Trypanosoma cruzi C4B63_2g690 T-complex protein 1 subunit eta

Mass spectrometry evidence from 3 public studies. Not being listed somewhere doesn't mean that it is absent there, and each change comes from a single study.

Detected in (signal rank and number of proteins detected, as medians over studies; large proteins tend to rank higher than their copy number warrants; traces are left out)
cultured cells  rank 45 of 3200 (1 study)
cultured cells (Trypanosoma cruzi with Rattus norvegicus)  rank 76 of 3100 (1 study)
trypomastigotes  rank 940 of 2300 (1 study)

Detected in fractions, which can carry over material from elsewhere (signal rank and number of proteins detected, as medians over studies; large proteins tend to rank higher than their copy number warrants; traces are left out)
cultured cells, soluble fraction  rank 130 of 2000 (1 study)

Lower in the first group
Trypanosoma cruzi Sylvio X10 metacyclic trypomastigotes purified from culture vs Trypanosoma cruzi Sylvio X10 epimastigotes from axenic culture; metacyclic trypomastigotes vs epimastigotes: 1.6-fold (n=4)